== Cell adhesion molecule 1 (CADM1) in Bos taurus ==

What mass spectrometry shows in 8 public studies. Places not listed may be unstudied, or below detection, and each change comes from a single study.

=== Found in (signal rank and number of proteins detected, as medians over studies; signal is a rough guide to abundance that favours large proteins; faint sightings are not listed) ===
* testis; no. 460 of 4400 (1 study)
* vitreous humor; no. 300 of 1200 (1 study)
* cerebral cortex; no. 840 of 1200 (1 study)
* arcuate nucleus; no. 1600 of 4300 (1 study)
* anterior pituitary; no. 2000 of 3800 (1 study)
* kidney; no. 2400 of 5200 (1 study)

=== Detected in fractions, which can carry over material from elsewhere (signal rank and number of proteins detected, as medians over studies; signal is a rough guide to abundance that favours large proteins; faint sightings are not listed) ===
* rod outer segments, membranes; no. 98 of 2900 (1 study)
* lens cortex, insoluble fraction; no. 120 of 1200 (1 study)